## Gallus gallus ARL6IP1 Uncharacterized protein [Q5ZLB2]

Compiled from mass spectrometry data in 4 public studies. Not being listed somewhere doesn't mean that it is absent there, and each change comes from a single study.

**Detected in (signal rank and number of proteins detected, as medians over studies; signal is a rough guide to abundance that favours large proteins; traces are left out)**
midbrain; rank 1300 of 5800 (1 study)
brain; rank 1400 of 6300 (1 study)
chondrogenic micromass culture; rank 3700 of 5900 (1 study)

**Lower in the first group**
day 15 vs day 1 of chondrogenic culture, in chondrogenic micromass cultures from chicken embryonic limb bud chondroprogenitor cells: 1.6-fold (n=3)
day 6 vs day 1 of chondrogenic culture, in chondrogenic micromass cultures from chicken embryonic limb bud chondroprogenitor cells: 1.7-fold (n=3)

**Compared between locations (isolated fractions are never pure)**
migrasomes (collagen) vs cell body, in Gallus gallus embryo cells: 2.2-fold higher (n=3)